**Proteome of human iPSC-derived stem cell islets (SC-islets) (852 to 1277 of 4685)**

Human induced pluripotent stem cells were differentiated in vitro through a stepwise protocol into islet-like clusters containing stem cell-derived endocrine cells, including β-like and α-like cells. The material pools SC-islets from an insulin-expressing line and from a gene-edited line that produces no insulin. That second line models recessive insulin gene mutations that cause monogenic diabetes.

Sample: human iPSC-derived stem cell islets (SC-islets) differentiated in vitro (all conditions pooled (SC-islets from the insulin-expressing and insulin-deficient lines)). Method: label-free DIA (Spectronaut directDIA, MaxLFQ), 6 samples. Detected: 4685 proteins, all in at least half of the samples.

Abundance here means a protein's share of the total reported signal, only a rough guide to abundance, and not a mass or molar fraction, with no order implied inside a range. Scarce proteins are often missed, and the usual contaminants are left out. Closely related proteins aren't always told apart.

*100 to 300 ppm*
symbol,name
ACAT1,"Acetyl-CoA acetyltransferase, mitochondrial"
ACTL6A,Actin-like protein 6A
ADAM10,Disintegrin and metalloproteinase domain-containing protein 10
ADI1,Acireductone dioxygenase
ADPRS,ADP-ribosylhydrolase ARH3
AFG3L2,Mitochondrial inner membrane m-AAA protease component AFG3L2
AHNAK,Neuroblast differentiation-associated protein AHNAK
AIMP2,Aminoacyl tRNA synthase complex-interacting multifunctional protein 2
AKAP12,A-kinase anchor protein 12
AKR1A1,Aldo-keto reductase family 1 member A1
AKR1B1,Aldo-keto reductase family 1 member B1
AKR7A2,Aflatoxin B1 aldehyde reductase member 2
ALDH18A1,Delta-1-pyrroline-5-carboxylate synthase
ANP32E,Acidic leucine-rich nuclear phosphoprotein 32 family member E
ANXA11,Annexin A11
APEH,Acylamino-acid-releasing enzyme
APRT,Adenine phosphoribosyltransferase
ARHGAP17,Rho GTPase-activating protein 17
ARMT1,Damage-control phosphatase ARMT1
ARSA,Arylsulfatase A
ASPH,Aspartyl/asparaginyl beta-hydroxylase
ATAD3A,ATPase family AAA domain-containing protein 3A
ATP1B1,Sodium/potassium-transporting ATPase subunit beta-1
ATP1B3,Sodium/potassium-transporting ATPase subunit beta-3
ATP2A3,Sarcoplasmic/endoplasmic reticulum calcium ATPase 3
ATP2B1,Plasma membrane calcium-transporting ATPase 1
ATP6AP1,V-type proton ATPase subunit S1
ATP6V1B2,"V-type proton ATPase subunit B, brain isoform"
ATP6V1C1,V-type proton ATPase subunit C 1
ATXN2L,Ataxin-2-like protein
BACC1,BPTF-associated chromatin complex component 1
BAX,Apoptosis regulator BAX
BCAP31,B-cell receptor-associated protein 31
BCAS2,Pre-mRNA-splicing factor SPF27
BCCIP,BRCA2 and CDKN1A-interacting protein
BID,BH3-interacting domain death agonist
BIN1,Myc box-dependent-interacting protein 1
BRD4,Bromodomain-containing protein 4
BTF3,Transcription factor BTF3
CACYBP,Calcyclin-binding protein
CADPS,Calcium-dependent secretion activator 1
CALD1,Caldesmon
CAPG,Macrophage-capping protein
CAPN1,Calpain-1 catalytic subunit
CAPN2,Calpain-2 catalytic subunit
CAPZB,F-actin-capping protein subunit beta
CAST,Calpastatin
CBFB,Core-binding factor subunit beta
CCAR1,Cell division cycle and apoptosis regulator protein 1
CCDC47,PAT complex subunit CCDC47
CCDC50,Coiled-coil domain-containing protein 50
CCS,Copper chaperone for superoxide dismutase
CCT5,T-complex protein 1 subunit epsilon
CD2AP,CD2-associated protein
CD2BP2,CD2 antigen cytoplasmic tail-binding protein 2
CDC37,Hsp90 co-chaperone Cdc37
CDC42,Cell division control protein 42 homolog
CDK11B,Cyclin-dependent kinase 11B
CDKN1C,Cyclin-dependent kinase inhibitor 1C
CDV3,Protein CDV3 homolog
CELF1,CUGBP Elav-like family member 1
CHERP,Calcium homeostasis endoplasmic reticulum protein
CHLSN,Protein cholesin
CHMP1B,Charged multivesicular body protein 1b
CHMP4A,Charged multivesicular body protein 4a
CISD2,CDGSH iron-sulfur domain-containing protein 2
CKMT1A,"Creatine kinase U-type, mitochondrial"
CLIC4,Chloride intracellular channel protein 4
CNOT1,CCR4-NOT transcription complex subunit 1
COASY,Bifunctional coenzyme A synthase
COL1A2,Collagen alpha-2(I) chain
COMT,Catechol O-methyltransferase
COPB1,Coatomer subunit beta
COPG1,Coatomer subunit gamma-1
COPS2,COP9 signalosome complex subunit 2
COPS4,COP9 signalosome complex subunit 4
COPS6,COP9 signalosome complex subunit 6
CPNE3,Copine-3
CPT2,"Carnitine O-palmitoyltransferase 2, mitochondrial"
CRH,Corticoliberin
CSNK2A1,Casein kinase II subunit alpha
CSTF2,Cleavage stimulation factor subunit 2
CTNNBL1,Beta-catenin-like protein 1
CYCS,Cytochrome c
CYRIB,CYFIP-related Rac1 interactor B
DBNL,Drebrin-like protein
DCPS,m7GpppX diphosphatase
DCTN3,Dynactin subunit 3
DCTPP1,dCTP pyrophosphatase 1
DIAPH2,Protein diaphanous homolog 2
DKC1,H/ACA ribonucleoprotein complex subunit DKC1
DLD,"Dihydrolipoyl dehydrogenase, mitochondrial"
DPEP1,Dipeptidase 1
DPP3,Dipeptidyl peptidase 3
DPY30,Protein dpy-30 homolog
DPYSL4,Dihydropyrimidinase-related protein 4
DRG1,Developmentally-regulated GTP-binding protein 1
DUSP3,Dual specificity protein phosphatase 3
DYNC1LI2,Cytoplasmic dynein 1 light intermediate chain 2
DYNLRB1,Dynein light chain roadblock-type 1
EHD1,EH domain-containing protein 1
EIF1AY/EIF1AX,"Eukaryotic translation initiation factor 1A, Y-chromosomal"
EIF2S3,Eukaryotic translation initiation factor 2 subunit 3
EIF3A,Eukaryotic translation initiation factor 3 subunit A
EIF3E,Eukaryotic translation initiation factor 3 subunit E
EIF3H,Eukaryotic translation initiation factor 3 subunit H
EIF3L,Eukaryotic translation initiation factor 3 subunit L
EIF4A3,Eukaryotic initiation factor 4A-III
EIF4G2,Eukaryotic translation initiation factor 4 gamma 2
EIF5B,Eukaryotic translation initiation factor 5B
EIF6,Eukaryotic translation initiation factor 6
ENO2,Gamma-enolase
ENPP4,Bis(5'-adenosyl)-triphosphatase ENPP4
EPRS1,Bifunctional glutamate/proline--tRNA ligase
ESYT1,Extended synaptotagmin-1
ETFA,"Electron transfer flavoprotein subunit alpha, mitochondrial"
FABP1,"Fatty acid-binding protein, liver"
FABP3,"Fatty acid-binding protein, heart"
FABP7,"Fatty acid-binding protein, brain"
FAM136A,Protein FAM136A
FAM50A,Protein FAM50A
FBL,rRNA 2'-O-methyltransferase fibrillarin
FDPS,Farnesyl pyrophosphate synthase
FIP1L1,Pre-mRNA 3'-end-processing factor FIP1
FKBP9,Peptidyl-prolyl cis-trans isomerase FKBP9
FLYWCH2,FLYWCH family member 2
G6PD,Glucose-6-phosphate 1-dehydrogenase
GAR1,H/ACA ribonucleoprotein complex subunit 1
GART,Trifunctional purine biosynthetic protein adenosine-3
GFPT1,Glutamine--fructose-6-phosphate aminotransferase [isomerizing] 1
GHRL,Appetite-regulating hormone
GLRX3,Glutaredoxin-3
GLUL,Glutamine synthetase
GM2A,Ganglioside GM2 activator
GMFB,Glia maturation factor beta
GORASP2,Golgi reassembly-stacking protein 2
GPD1,"Glycerol-3-phosphate dehydrogenase [NAD(+)], cytoplasmic"
GPX1,Glutathione peroxidase 1
GPX7,Glutathione peroxidase 7
GSR,"Glutathione reductase, mitochondrial"
GSS,Glutathione synthetase
GTF2F2,General transcription factor IIF subunit 2
GTF2I,General transcription factor II-I
GYG1,Glycogenin-1
HADHA,"Trifunctional enzyme subunit alpha, mitochondrial"
HDHD2,Haloacid dehalogenase-like hydrolase domain-containing protein 2
HDHD3,Haloacid dehalogenase-like hydrolase domain-containing protein 3
HDLBP,Vigilin
HEBP2,Heme-binding protein 2
HIBADH,"3-hydroxyisobutyrate dehydrogenase, mitochondrial"
HIBCH,"3-hydroxyisobutyryl-CoA hydrolase, mitochondrial"
HMG20A,High mobility group protein 20A
HMGA2,High mobility group protein HMGI-C
HMGN1,Non-histone chromosomal protein HMG-14
HNRNPA0,Heterogeneous nuclear ribonucleoprotein A0
HNRNPUL1,Heterogeneous nuclear ribonucleoprotein U-like protein 1
HP1BP3,Heterochromatin protein 1-binding protein 3
HPCAL1,Hippocalcin-like protein 1
HSBP1,Heat shock factor-binding protein 1
HSD17B4,Peroxisomal multifunctional enzyme type 2
HSPB1,Heat shock protein beta-1
HTRA1,Serine protease HTRA1
IGF2BP2,Insulin-like growth factor 2 mRNA-binding protein 2
IGFBP2,Insulin-like growth factor-binding protein 2
IGFBPL1,Insulin-like growth factor-binding protein-like 1
IK,Protein Red
INA,Alpha-internexin
IQGAP1,Ras GTPase-activating-like protein IQGAP1
ISG15,Ubiquitin-like protein ISG15
ISYNA1,Inositol-3-phosphate synthase 1
JPT2,Jupiter microtubule associated homolog 2
JUP,Junction plakoglobin
KARS1,Lysine--tRNA ligase
KGD4,Alpha-ketoglutarate dehydrogenase component 4
KIF5C,Kinesin heavy chain isoform 5C
KLC1,Kinesin light chain 1
KLC2,Kinesin light chain 2
KPNA2,Importin subunit alpha-1
LBR,Delta(14)-sterol reductase LBR
LEO1,RNA polymerase-associated protein LEO1
LIMA1,LIM domain and actin-binding protein 1
LPP,Lipoma-preferred partner
LRRC47,Leucine-rich repeat-containing protein 47
LSAMP,Limbic system-associated membrane protein
LSM1,U6 snRNA-associated Sm-like protein LSm1
LTA4H,Leukotriene A-4 hydrolase
MAGOH/MAGOHB,Protein mago nashi homolog
MANBA,Beta-mannosidase
MANF,Mesencephalic astrocyte-derived neurotrophic factor
MAP1B,Microtubule-associated protein 1B
MAP4,Microtubule-associated protein 4
MAP7,Ensconsin
MAT2A,S-adenosylmethionine synthase isoform type-2
MAT2B,Methionine adenosyltransferase 2 subunit beta
MCFD2,Multiple coagulation factor deficiency protein 2
MCM2,DNA replication licensing factor MCM2
MCM4,DNA replication licensing factor MCM4
MCM5,DNA replication licensing factor MCM5
MCM6,DNA replication licensing factor MCM6
MCM7,DNA replication licensing factor MCM7
METAP2,Methionine aminopeptidase 2
MGST3,"Glutathione S-transferase 3, mitochondrial"
MMAB,Corrinoid adenosyltransferase MMAB
MMUT,"Methylmalonyl-CoA mutase, mitochondrial"
MRE11,Double-strand break repair protein MRE11
MRPL17,Large ribosomal subunit protein bL17m
MRPL41,Large ribosomal subunit protein mL41
MRPL58,Large ribosomal subunit protein mL62
MRPS16,Small ribosomal subunit protein bS16m
MRPS22,Small ribosomal subunit protein mS22
MRPS28,Small ribosomal subunit protein bS1m
MRPS31,Small ribosomal subunit protein mS31
MRPS34,Small ribosomal subunit protein mS34
MTCH2,Mitochondrial carrier homolog 2
MTDH,Protein LYRIC
MTPN,Myotrophin
MYBBP1A,Myb-binding protein 1A
MYO5C,Unconventional myosin-Vc
NACA,"Nascent polypeptide-associated complex subunit alpha, muscle-specific form"
NAGA,Alpha-N-acetylgalactosaminidase
NAGK,N-acetyl-D-glucosamine kinase
NANS,N-acetylneuraminate-9-phosphate synthase
NCKAP1,Nck-associated protein 1
NDUFA13,NADH dehydrogenase [ubiquinone] 1 alpha subcomplex subunit 13
NDUFA2,NADH dehydrogenase [ubiquinone] 1 alpha subcomplex subunit 2
NDUFS1,"NADH-ubiquinone oxidoreductase 75 kDa subunit, mitochondrial"
NDUFS5,NADH dehydrogenase [ubiquinone] iron-sulfur protein 5
NDUFS6,"NADH dehydrogenase [ubiquinone] iron-sulfur protein 6, mitochondrial"
NDUFV1,"NADH dehydrogenase [ubiquinone] flavoprotein 1, mitochondrial"
NEFL,Neurofilament light polypeptide
NIPSNAP1,Protein NipSnap homolog 1
NIT2,Omega-amidase NIT2
NOP56,Nucleolar protein 56
NPC2,NPC intracellular cholesterol transporter 2
NPLOC4,Nuclear protein localization protein 4 homolog
NPTX2,Neuronal pentraxin-2
NRAS,GTPase NRas
NUDT5,ADP-sugar pyrophosphatase
NUMA1,Nuclear mitotic apparatus protein 1
NUP50,Nuclear pore complex protein Nup50
NUP62,Nuclear pore glycoprotein p62
PABPC4,Polyadenylate-binding protein 4
PACSIN2,Protein kinase C and casein kinase substrate in neurons protein 2
PAICS,Bifunctional phosphoribosylaminoimidazole carboxylase/phosphoribosylaminoimidazole succinocarboxamide synthetase
PAIP1,Polyadenylate-binding protein-interacting protein 1
PARP1,Poly [ADP-ribose] polymerase 1
PCSK1,Neuroendocrine convertase 1
PDCD10,Programmed cell death protein 10
PDCD5,Programmed cell death protein 5
PDCD6IP,Programmed cell death 6-interacting protein
PDHA1,"Pyruvate dehydrogenase E1 component subunit alpha, somatic form, mitochondrial"
PEA15,Astrocytic phosphoprotein PEA-15
PEF1,Peflin
PELP1,"Proline-, glutamic acid- and leucine-rich protein 1"
PEX14,Peroxisomal membrane protein PEX14
PFAS,Phosphoribosylformylglycinamidine synthase
PFDN5,Prefoldin subunit 5
PGM1,Phosphoglucomutase-1
PGM3,Phosphoacetylglucosamine mutase
PHF5A,PHD finger-like domain-containing protein 5A
PIN4,Peptidyl-prolyl cis-trans isomerase NIMA-interacting 4
PITPNB,Phosphatidylinositol transfer protein beta isoform
PKP2,Plakophilin-2
PLCL1,Inactive phospholipase C-like protein 1
PMVK,Phosphomevalonate kinase
PNPO,Pyridoxine-5'-phosphate oxidase
POLB,DNA polymerase beta
POLR1C,DNA-directed RNA polymerases I and III subunit RPAC1
PPAT,Amidophosphoribosyltransferase
PPIF,"Peptidyl-prolyl cis-trans isomerase F, mitochondrial"
PPIG,Peptidyl-prolyl cis-trans isomerase G
PPM1G,Protein phosphatase 1G
PPP1CA,Serine/threonine-protein phosphatase PP1-alpha catalytic subunit
PPP2CB/PPP2CA,Serine/threonine-protein phosphatase 2A catalytic subunit beta isoform
PPP3CA,Protein phosphatase 3 catalytic subunit alpha
PPP6R3,Serine/threonine-protein phosphatase 6 regulatory subunit 3
PPT1,Palmitoyl-protein thioesterase 1
PRPF40A,Pre-mRNA-processing factor 40 homolog A
PRPF8,Pre-mRNA-processing-splicing factor 8
PRPS1,Ribose-phosphate pyrophosphokinase 1
PRRC2C,Protein PRRC2C
PRXL2A,Peroxiredoxin-like 2A
PSAT1,Phosphoserine aminotransferase
PSIP1,PC4 and SFRS1-interacting protein
PSMA2,Proteasome subunit alpha type-2
PSMB5,Proteasome subunit beta type-5
PSMB7,Proteasome subunit beta type-7
PSMD13,26S proteasome non-ATPase regulatory subunit 13
PSMD4,26S proteasome non-ATPase regulatory subunit 4
PSMD7,26S proteasome non-ATPase regulatory subunit 7
PTGES2,Prostaglandin E synthase 2
PTPRN2,Receptor-type tyrosine-protein phosphatase N2
PUF60,Poly(U)-binding-splicing factor PUF60
PYGB,"Glycogen phosphorylase, brain form"
QARS1,Glutamine--tRNA ligase
QPCT,Glutaminyl-peptide cyclotransferase
QSOX1,Sulfhydryl oxidase 1
RAB13,Ras-related protein Rab-13
RAB18,Ras-related protein Rab-18
RAB2A,Ras-related protein Rab-2A
RAB5B,Ras-related protein Rab-5B
RAB6A,Ras-related protein Rab-6A
RAE1,mRNA export factor RAE1
RAP1GDS1,Rap1 GTPase-GDP dissociation stimulator 1
RBM10,RNA-binding protein 10
RBM12,RNA-binding protein 12
RBM14,RNA-binding protein 14
RCC2,Protein RCC2
RDH11,Retinol dehydrogenase 11
RNH1,Ribonuclease inhibitor
RPL30,Large ribosomal subunit protein eL30
RPL34,Large ribosomal subunit protein eL34
RPL36,Large ribosomal subunit protein eL36
RPL38,Large ribosomal subunit protein eL38
RPL9,Large ribosomal subunit protein uL6
RPN2,Dolichyl-diphosphooligosaccharide--protein glycosyltransferase subunit 2
RPRD1A,Regulation of nuclear pre-mRNA domain-containing protein 1A
RPRD1B,Regulation of nuclear pre-mRNA domain-containing protein 1B
RPS23,Small ribosomal subunit protein uS12
RPS24,Small ribosomal subunit protein eS24
RPS28,Small ribosomal subunit protein eS28
RPS6,Small ribosomal subunit protein eS6
RPS8,Small ribosomal subunit protein eS8
RRBP1,Ribosome-binding protein 1
RRS1,Ribosome biogenesis regulatory protein homolog
RUVBL1,RuvB-like 1
S100A16,Protein S100-A16
SAE1,SUMO-activating enzyme subunit 1
SAMHD1,Deoxynucleoside triphosphate triphosphohydrolase SAMHD1
SAR1B,Small COPII coat GTPase SAR1B
SART1,U4/U6.U5 tri-snRNP-associated protein 1
SCO1,"Protein SCO1 homolog, mitochondrial"
SDF4,45 kDa calcium-binding protein
SDHA,"Succinate dehydrogenase [ubiquinone] flavoprotein subunit, mitochondrial"
SDHB,"Succinate dehydrogenase [ubiquinone] iron-sulfur subunit, mitochondrial"
SEC31A,Protein transport protein Sec31A
SEC61B,Protein transport protein Sec61 subunit beta
SEPHS1,"Selenide, water dikinase 1"
SEPTIN2,Septin-2
SEPTIN7,Septin-7
SERPINB1,Leukocyte elastase inhibitor
SERPINI1,Neuroserpin
SF1,Splicing factor 1
SF3A2,Splicing factor 3A subunit 2
SF3B1,Splicing factor 3B subunit 1
SF3B3,Splicing factor 3B subunit 3
SFXN1,Sideroflexin-1
SH3GL1,Endophilin-A2
SH3GLB2,Endophilin-B2
SLC25A1,"Tricarboxylate transport protein, mitochondrial"
SLC25A11,Mitochondrial 2-oxoglutarate/malate carrier protein
SLC25A13,"Electrogenic aspartate/glutamate antiporter SLC25A13, mitochondrial"
SMARCC1,SWI/SNF complex subunit SMARCC1
SMS,Spermine synthase
SMU1,WD40 repeat-containing protein SMU1
SNRNP200,U5 small nuclear ribonucleoprotein 200 kDa helicase
SNRNP27,U4/U6.U5 small nuclear ribonucleoprotein 27 kDa protein
SNRNP40,U5 small nuclear ribonucleoprotein 40 kDa protein
SNRPC,U1 small nuclear ribonucleoprotein C
SNX1,Sorting nexin-1
SNX12,Sorting nexin-12
SNX2,Sorting nexin-2
SNX3,Sorting nexin-3
SNX6,Sorting nexin-6
SPTBN1,"Spectrin beta chain, non-erythrocytic 1"
SRSF5,Serine/arginine-rich splicing factor 5
SSBP3,Single-stranded DNA-binding protein 3
STOML2,"Stomatin-like protein 2, mitochondrial"
STX1A,Syntaxin-1A
STX8,Syntaxin-8
STXBP1,Syntaxin-binding protein 1
SUGT1,Protein SGT1 homolog
SYNJ2BP,Synaptojanin-2-binding protein
SYPL1,Synaptophysin-like protein 1
TAGLN3,Transgelin-3
TARS1,"Threonine--tRNA ligase 1, cytoplasmic"
TBCC,Tubulin-specific chaperone C
TIAL1,Nucleolysin TIAR
TIMM10,Mitochondrial import inner membrane translocase subunit Tim10
TIMM44,Mitochondrial import inner membrane translocase subunit TIM44
TIMM9,Mitochondrial import inner membrane translocase subunit Tim9
TMA16,Translation machinery-associated protein 16
TMED1,Transmembrane emp24 domain-containing protein 1
TMOD1,Tropomodulin-1
TMOD3,Tropomodulin-3
TNPO1,Transportin-1
TOMM34,Mitochondrial import receptor subunit TOM34
TPP1,Tripeptidyl-peptidase 1
TRA2A,Transformer-2 protein homolog alpha
TRA2B,Transformer-2 protein homolog beta
TRAP1,"Heat shock protein 75 kDa, mitochondrial"
TRAPPC3,Trafficking protein particle complex subunit 3
TRIR,Telomerase RNA component interacting RNase
TRMT112,Multifunctional methyltransferase subunit TRM112-like protein
TTC9C,Tetratricopeptide repeat protein 9C
U2SURP,U2 snRNP-associated SURP motif-containing protein
UBAP2L,Ubiquitin-associated protein 2-like
UBE2D2,Ubiquitin-conjugating enzyme E2 D2
UBE2Z,Ubiquitin-conjugating enzyme E2 Z
UBQLN1,Ubiquilin-1
UCHL3,Ubiquitin carboxyl-terminal hydrolase isozyme L3
UFD1,Ubiquitin recognition factor in ER-associated degradation protein 1
UFM1,Ubiquitin-fold modifier 1
UNC119B,Protein unc-119 homolog B
UPF1,Regulator of nonsense transcripts 1
UQCRC2,"Cytochrome b-c1 complex subunit 2, mitochondrial"
USO1,General vesicular transport factor p115
VAMP8,Vesicle-associated membrane protein 8
VARS1,Valine--tRNA ligase
VAT1,Synaptic vesicle membrane protein VAT-1 homolog
VBP1,Prefoldin subunit 3
VGF,Neurosecretory protein VGF
VPS25,Vacuolar protein-sorting-associated protein 25
VPS35,Vacuolar protein sorting-associated protein 35
WARS1,"Tryptophan--tRNA ligase, cytoplasmic"
WBP11,WW domain-binding protein 11
WDR18,WD repeat-containing protein 18
WDR82,WD repeat-containing protein 82
XPO1,Exportin-1
YAP1,Transcriptional coactivator YAP1
YLPM1,YLP motif-containing protein 1
YWHAH,14-3-3 protein eta
YY2/YY1,Transcription factor YY2
ZC3H15,Zinc finger CCCH domain-containing protein 15
ZNF326,DBIRD complex subunit ZNF326
ZYX,Zyxin